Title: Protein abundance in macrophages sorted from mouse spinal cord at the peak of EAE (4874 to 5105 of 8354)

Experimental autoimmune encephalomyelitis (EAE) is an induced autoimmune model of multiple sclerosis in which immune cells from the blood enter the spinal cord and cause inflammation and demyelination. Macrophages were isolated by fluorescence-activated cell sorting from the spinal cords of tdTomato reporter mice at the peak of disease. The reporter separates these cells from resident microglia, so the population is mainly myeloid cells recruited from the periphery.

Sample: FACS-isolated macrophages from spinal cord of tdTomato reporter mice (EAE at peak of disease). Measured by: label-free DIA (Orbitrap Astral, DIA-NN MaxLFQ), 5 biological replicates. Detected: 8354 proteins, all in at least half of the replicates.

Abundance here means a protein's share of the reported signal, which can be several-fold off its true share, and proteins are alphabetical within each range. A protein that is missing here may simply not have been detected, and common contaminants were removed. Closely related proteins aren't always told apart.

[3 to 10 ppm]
Alpha-2-macroglobulin-P (A2m); Alpha- and gamma-adaptin-binding protein p34 (Aagab); Protein AATF (Aatf); ATP-binding cassette sub-family B member 10, mitochondrial (Abcb10); Putative protein-lysine deacylase ABHD14B (Abhd14b); Adrenocortical dysplasia protein (Acd); Peroxisomal acyl-coenzyme A oxidase 1 (Acox1); Activin receptor type-1B (Acvr1b); Afamin (Afm); Alpha-2-HS-glycoprotein (Ahsg); Adenylate kinase isoenzyme 1 (Ak1); RAC-gamma serine/threonine-protein kinase (Akt3); Polyunsaturated fatty acid 5-lipoxygenase (Alox5); Anaphase-promoting complex subunit 5 (Anapc5); Protein angel homolog 2 (Angel2); Ankyrin repeat and MYND domain-containing protein 2 (Ankmy2); AP-4 complex subunit mu-1 (Ap4m1); AP-5 complex subunit mu-1 (Ap5m1); Rho GTPase-activating protein 5 (Arhgap5); AT-rich interactive domain-containing protein 3A (Arid3a); Protein ARK2N (Ark2n); Sarcoplasmic/endoplasmic reticulum calcium ATPase regulator ARLN (Arln); Autophagy-related protein 2 homolog B (Atg2b).
Polyamine-transporting ATPase 13A2 (Atp13a2); Polyamine-transporting ATPase 13A3 (Atp13a3); UDP-GlcNAc:betaGal beta-1,3-N-acetylglucosaminyltransferase 8 (B3gnt8); B-cell lymphoma 3 protein homolog (Bcl3); Baculoviral IAP repeat-containing protein 2 (Birc2); Ester hydrolase C11orf54 homolog (Bkgd); Polycomb complex protein BMI-1 (Bmi1); Calcium-binding protein 39-like (Cab39l); Carbonyl reductase [NADPH] 2 (Cbr2); Coiled-coil domain-containing protein 12 (Ccdc12); Coiled-coil domain-containing protein 134 (Ccdc134); C-C motif chemokine 2 (Ccl2); Translation initiation factor eIF2 assembly protein (Cdc123); Cyclin-dependent kinase inhibitor 1B (Cdkn1b); Centrosomal protein of 41 kDa (Cep41); Carbohydrate sulfotransferase 14 (Chst14); Chondroitin sulfate synthase 1 (Chsy1); Cytosolic iron-sulfur assembly component 3 (Ciao3); C-type lectin domain family 4 member E (Clec4e); CCR4-NOT transcription complex subunit 6 (Cnot6); CCR4-NOT transcription complex subunit 6-like (Cnot6l); Cytochrome c oxidase assembly factor 3 homolog, mitochondrial (Coa3); CTD small phosphatase-like protein 2 (Ctdspl2).
Dual adapter for phosphotyrosine and 3-phosphotyrosine and 3-phosphoinositide (Dapp1); Peroxisomal 2,4-dienoyl-CoA reductase [(3E)-enoyl-CoA-producing] (Decr2); DENN domain-containing protein 3 (Dennd3); Deoxyhypusine synthase (Dhps); Disco-interacting protein 2 homolog A (Dip2a); Disks large-associated protein 4 (Dlgap4); DnaJ homolog subfamily C member 14 (Dnajc14); Diphthine methyl ester synthase (Dph5); D-aminoacyl-tRNA deacylase 1 (Dtd1); Elongation factor 1-alpha 2 (Eef1a2); Endonuclease/exonuclease/phosphatase family domain-containing protein 1 (Eepd1); Endonuclease G, mitochondrial (Endog); Ectopic P granules protein 5 homolog (Epg5); Bifunctional epoxide hydrolase 2 (Ephx2); Fanconi anemia core complex-associated protein 100 (Faap100); FAS-associated death domain protein (Fadd); Protein FAM133B (Fam133b); F-box only protein 38 (Fbxo38); FGFR1 oncogene partner 2 homolog (Fgfr1op2); Protein farnesyltransferase subunit beta (Fntb); Glutamate carboxypeptidase 2 (Folh1); GRB2-associated-binding protein 2 (Gab2); Polypeptide N-acetylgalactosaminyltransferase 10 (Galnt10).
GRIP and coiled-coil domain-containing protein 1 (Gcc1); Glycosyltransferase 8 domain-containing protein 1 (Glt8d1); GMP reductase 1 (Gmpr); Golgi reassembly-stacking protein 1 (Gorasp1); G-patch domain and KOW motifs-containing protein (Gpkow); HCLS1-associated protein X-1 (Hax1); E3 ISG15--protein ligase Herc6 (Herc6); Homer protein homolog 3 (Homer3); BLOC-3 complex member HPS1 (Hps1); Immunoglobulin heavy constant mu (Ighm); Chromatin-remodeling ATPase INO80 (Ino80); Integrator complex subunit 14 (Ints14); Integrator complex subunit 2 (Ints2); Integrator complex subunit 6 (Ints6); Integrator complex subunit 8 (Ints8); Importin-13 (Ipo13); IQ motif and SEC7 domain-containing protein 2 (Iqsec2); Probable E3 ubiquitin-protein ligase IRF2BPL (Irf2bpl); Integrin alpha-E (Itgae); Protein ITPRID2 (Itprid2); Junction plakoglobin (Jup); BTB/POZ domain-containing protein KCTD8 (Kctd8); Ketohexokinase (Khk).
Kelch-like protein 2 (Klhl2); Histone-lysine N-methyltransferase 2A (Kmt2a); Histone-lysine N-methyltransferase 2D (Kmt2d); Histone-lysine N-methyltransferase KMT5B (Kmt5b); Leukocyte-associated immunoglobulin-like receptor 1 (Lair1); Serine/threonine-protein kinase LATS1 (Lats1); DNA ligase 4 (Lig4); LIM domain kinase 1 (Limk1); U7 snRNA-associated Sm-like protein LSm11 (Lsm11); Protein LTV1 homolog (Ltv1); Lymphocyte antigen 75 (Ly75); Lysosomal-trafficking regulator (Lyst); Mitogen-activated protein kinase kinase kinase 4 (Map3k4); Mitogen-activated protein kinase kinase kinase 7 (Map3k7); Mitogen-activated protein kinase kinase kinase kinase 2 (Map4k2); Meiosis regulator and mRNA stability factor 1 (Marf1); Acyl-coenzyme A thioesterase MBLAC2 (Mblac2); Mast cell protease 8 (Mcpt8); MTOR-associated protein MEAK7 (Meak7); Mediator of RNA polymerase II transcription subunit 23 (Med23); tRNA N(3)-cytidine methyltransferase METTL2 (Mettl2); Molybdate-anion transporter (Mfsd5); Alpha-1,3-mannosyl-glycoprotein 4-beta-N-acetylglucosaminyltransferase B (Mgat4b).
Migration and invasion enhancer 1 (Mien1); MIF4G domain-containing protein (Mif4gd); Muskelin (Mkln1); Matrix metalloproteinase-14 (Mmp14); Myelin-associated oligodendrocyte basic protein (Mobp); Molybdenum cofactor biosynthesis protein 1 (Mocs1); U3 small nucleolar ribonucleoprotein protein MPP10 (Mphosph10); Large ribosomal subunit protein mL46 (Mrpl46); Large ribosomal subunit protein mL51 (Mrpl51); Large ribosomal subunit protein mL62 (Mrpl58); Poly(A) RNA polymerase, mitochondrial (Mtpap); Mitochondrial ubiquitin ligase activator of NFKB 1 (Mul1); Nuclear receptor coactivator 7 (Ncoa7); NADH dehydrogenase [ubiquinone] 1 alpha subcomplex subunit 3 (Ndufa3); Protein NEDD1 (Nedd1); Enhancer of filamentation 1 (Nedd9); NFATC2-interacting protein (Nfatc2ip); NHL repeat-containing protein 3 (Nhlrc3); NK-tumor recognition protein (Nktr); m7GpppN-mRNA hydrolase NUDT17 (Nudt17); N-glycosylase/DNA lyase (Ogg1); Peflin (Pef1); Peroxisomal biogenesis factor 19 (Pex19).
Prefoldin subunit 6 (Pfdn6); PHD finger protein 14 (Phf14); Histone lysine demethylase PHF8 (Phf8); Phosphorylase b kinase regulatory subunit beta (Phkb); GPI ethanolamine phosphate transferase 1 (Pign); Phosphatidylinositol N-acetylglucosaminyltransferase subunit Q (Pigq); Phosphatidylinositol 4,5-bisphosphate 3-kinase catalytic subunit alpha isoform (Pik3ca); 1-phosphatidylinositol 3-phosphate 5-kinase (Pikfyve); Phospholipase A and acyltransferase 3 (Plaat3); 1-phosphatidylinositol 4,5-bisphosphate phosphodiesterase beta-1 (Plcb1); 1-phosphatidylinositol 4,5-bisphosphate phosphodiesterase delta-1 (Plcd1); Pleckstrin-2 (Plek2); Pleckstrin homology domain-containing family G member 3 (Plekhg3); Pleckstrin homology domain-containing family O member 1 (Plekho1); Polyisoprenoid diphosphate/phosphate phosphohydrolase PLPP6 (Plpp6); DNA polymerase beta (Polb); DNA-directed RNA polymerase III subunit RPC4 (Polr3d); Nuclear envelope pore membrane protein POM 121 (Pom121); Peptidyl-prolyl cis-trans isomerase-like 3 (Ppil3); PML-RARA-regulated adapter molecule 1 (Pram1); cAMP-dependent protein kinase catalytic subunit PRKX (Prkx); Proline dehydrogenase 1, mitochondrial (Prodh); Tyrosine-protein phosphatase non-receptor type 18 (Ptpn18).
Pseudouridylate synthase PUS7L (Pus7l); UPF0598 protein C8orf82 homolog (Q8VE95); Queuine tRNA-ribosyltransferase catalytic subunit 1 (Qtrt1); Rab GTPase-binding effector protein 1 (Rabep1); Ras association domain-containing protein 5 (Rassf5); Required for meiotic nuclear division protein 1 homolog (Rmnd1); E3 ubiquitin-protein ligase Arkadia (Rnf111); E3 ubiquitin-protein ligase RNF149 (Rnf149); Regulation of nuclear pre-mRNA domain-containing protein 1A (Rprd1a); Ribosomal protein S6 kinase delta-1 (Rps6kc1); Sacsin (Sacs); Splicing factor 3B subunit 4 (Sf3b4); SH2 domain-containing protein 3C (Sh2d3c); Solute carrier family 12 member 2 (Slc12a2); Solute carrier family 12 member 4 (Slc12a4); Solute carrier family 12 member 5 (Slc12a5); Neutral amino acid transporter B(0) (Slc1a5); Solute carrier family 25 member 35 (Slc25a35); Equilibrative nucleoside transporter 1 (Slc29a1); Solute carrier family 41 member 3 (Slc41a3); Schlafen family member 8 (Slfn8); Nonsense-mediated mRNA decay factor SMG5 (Smg5); Sorting nexin-15 (Snx15).
Msx2-interacting protein (Spen); Protein SREK1IP1 (Srek1ip1); SRSF protein kinase 2 (Srpk2); Syntaxin-17 (Stx17); Surfeit locus protein 6 (Surf6); Histone-lysine N-methyltransferase SUV39H1 (Suv39h1); Translational activator of cytochrome c oxidase 1 (Taco1); Transcription initiation factor TFIID subunit 2 (Taf2); TBC1 domain family member 4 (Tbc1d4); Telomeric repeat-binding factor 1 (Terf1); Transcription factor E3 (Tfe3); Transferrin receptor protein 1 (Tfrc); Trans-Golgi network integral membrane protein 1 (Tgoln1); Threonine synthase-like 1 (Thnsl1); Thymidine kinase 2, mitochondrial (Tk2); Talin-2 (Tln2); Transmembrane protein 39B (Tmem39b); Transmembrane protein 65 (Tmem65); DGAT1/2-independent enzyme synthesizing storage lipids (Tmem68); TNF receptor-associated factor 5 (Traf5); Tripartite motif-containing protein 26 (Trim26); Tumor protein p53-inducible protein 11 (Trp53i11); Tetratricopeptide repeat protein 4 (Ttc4).
Tubulin beta-2B chain (Tubb2b); Gamma-tubulin complex component 5 (Tubgcp5); Thioredoxin reductase 2, mitochondrial (Txnrd2); Ubiquitin-protein ligase E3B (Ube3b); Ubiquitin-like protein 4A (Ubl4a); Uracil phosphoribosyltransferase homolog (Uprt); Ubiquinol-cytochrome c reductase complex assembly factor 5 (Uqcc5); Ubiquitin carboxyl-terminal hydrolase 48 (Usp48); U3 small nucleolar RNA-associated protein 25 homolog (Utp25); Vacuolar protein sorting-associated protein 54 (Vps54); WASH complex subunit 1 (Washc1); WD repeat domain phosphoinositide-interacting protein 3 (Wdr45b); WD repeat-containing protein 54 (Wdr54); Winged helix repair factor 1 (Whr1); NEDD4-like E3 ubiquitin-protein ligase WWP2 (Wwp2); X-ray repair cross-complementing protein 6 (Xrcc6); YEATS domain-containing protein 4 (Yeats4); YLP motif-containing protein 1 (Ylpm1); 3'-5' RNA helicase YTHDC2 (Ythdc2); Zinc finger CCHC domain-containing protein 8 (Zcchc8); Palmitoyltransferase ZDHHC3 (Zdhhc3); Palmitoyltransferase ZDHHC6 (Zdhhc6); Zinc finger FYVE domain-containing protein 1 (Zfyve1).
Zinc finger protein 654 (Znf654); Zinc finger protein 740 (Znf740).